# Homo sapiens RING finger protein 145 (RNF145) [Q96MT1]

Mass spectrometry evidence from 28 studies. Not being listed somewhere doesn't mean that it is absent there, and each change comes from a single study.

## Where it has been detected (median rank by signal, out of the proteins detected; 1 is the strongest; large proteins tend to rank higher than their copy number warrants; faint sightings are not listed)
* K029A cells [rank 3300 of 6600 (1 study)]
* OVCAR-8 cells [rank 3700 of 6600 (1 study)]
* LNCaP cells [rank 5200 of 8800 (1 study)]
* Mast97 cells [rank 5300 of 8700 (1 study)]
* RKO cells [rank 5000 of 7300 (1 study)]
* MEL202 R625G-DEG cells [rank 5400 of 7900 (1 study)]

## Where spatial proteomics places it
* endoplasmic reticulum [U2OS cells]

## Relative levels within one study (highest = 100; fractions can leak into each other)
* BT-549 cells 100, HCC70 cells 57, HCC1937 cells 44, HCC1569 cells 42, down to LCC2 cells 24
* SUM149PT cells 100, MDA-MB-157 cells 78, HCC1143 cells 72, HCC38 cells 71, down to MCF7 cells 47
* COG-LL-332h cells 100, CCRF-HSB-2 cells 88, Jurkat cells 85, PF-382 cells 73, down to ALL-PO cells 34
* fractions of HEK293T cells: REEP5-positive ER membrane vesicles 100, microsomes 17, whole 5
* fractions of HEK293T cells: SEC61b-positive ER membrane vesicles 100, microsomes 23, whole 10

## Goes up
* human stem cell-derived lung alveolar type II epithelial cells; nsp15 H235A EndoU mutant vs wild-type SARS-CoV-2 (72 h): 1.6x (n=3)
* primary B cells isolated from human peripheral blood and cultured; EBV infection (2 days) vs uninfected: 2.1x (n=3)
* primary B cells isolated from human peripheral blood and cultured; EBV infection (4 days) vs uninfected: 2.2x (n=3)
* cultured human cells (FamC set); Torin plus ATR inhibitor vs Torin alone: 1.9x (n=4)
* human HT-1080 fibrosarcoma cells; RSL3 vs vehicle (DMSO): 1.5x (n=3)
* human IMR90 lung fibroblasts; 8 uM Bortezomib (4 h) vs untreated, senescent cells: 1.7x (n=4)
* human iPSC-derived cells carrying doxycycline-inducible NGN2, cultured feeder-free; day 7 of neuronal induction vs undifferentiated iPSCs: 1.7x (n=3)
* human PaTu-8988T pancreatic cancer cells; 500 nM brequinar (24 h) vs DMSO: 1.4x (n=3)
* human naive pluripotent stem cells differentiated in 2D culture toward trophectoderm; 2% DMSO vs N2B27 medium without DMSO: 2.1x

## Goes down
* cultured human cells (FamC set); Torin vs DMSO: 1.4x (n=4)
* embryoid bodies differentiated from human HS980 embryonic stem cells vs human HS980 embryonic stem cells; embryoid body differentiation vs undifferentiated stem cells: 1.3x (n=3)
* human HCT-116 colon cancer cells; CB039 (24 h) vs DMSO: 4.1x (n=4)
* human HCT-116 colon cancer cells; CB093 (24 h) vs DMSO: 2.4x (n=4)
* human HMC3 microglial cells; narciclasine (24 h) vs DMSO: quantified only in DMSO control (n=3)
* proliferative early-passage human IMR90 lung fibroblasts; DMAG-17 (3 days) vs untreated: 1.6x (n=3)
* induced hepatocytes differentiated from human iPSCs in culture vs human induced pluripotent stem cells; induced hepatocytes vs iPSCs, both control: quantified only in iPSC control (n=5)
* human K029A melanoma cells; chronic BRAF-inhibitor resistant vs parental, both DMSO-treated: 1.6x (n=3)
* human LNCaP cells; compound T (48 h) vs DMSO: 8.9x (n=3)
* early-stage non-small cell lung cancer tumours; large cell neuroendocrine carcinoma vs adenocarcinoma: 1.3x (n=10)
* human MCF10A cells; TGF-β1 (10 days) vs untreated: 1.4x (n=2)
* human MDA-MB-231 breast cancer cells; WEHI-092 (6 h) vs DMSO: quantified only in control 6 h (n=5)
* human NCI-H1944 lung adenocarcinoma cells; IFN-γ (24 h) vs no IFN-γ, both with PTP4A1 siRNA: 1.3x (n=3)
* human PaTu-8902 pancreatic cancer cells; 5 uM brequinar (7 days) vs DMSO: 1.6x (n=3)
* human U251 glioblastoma cells under continuous temozolomide treatment; temozolomide for 3 days vs untreated: 1.8x (n=5)
* human U251 glioblastoma cells under continuous temozolomide treatment; temozolomide for 6 days vs untreated: 2x (n=5)
* human U251 glioblastoma cells under continuous temozolomide treatment; temozolomide for 13 days vs untreated: 1.7x (n=5)

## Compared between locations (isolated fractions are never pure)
* Homo sapiens CD4+ T cells; membrane/organelle fraction vs cytosol, resting cells: 2.2x higher (n=3)